# Fjoh_1651 Malate dehydrogenase (Oxaloacetate-decarboxylating) (NADP(+))., Phosphate acetyltransferase in Flavobacterium johnsoniae [A5FJD9]

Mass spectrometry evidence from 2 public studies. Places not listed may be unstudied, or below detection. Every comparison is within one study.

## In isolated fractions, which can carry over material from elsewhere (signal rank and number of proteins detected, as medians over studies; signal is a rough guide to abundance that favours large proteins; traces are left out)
- cultured cells, soluble fraction; rank 67 of 2400 (1 study)
- cultured cells, culture medium; rank 52 of 1200 (1 study)
- cultured cells, membranes; rank 230 of 1700 (2 studies, 140 to 320)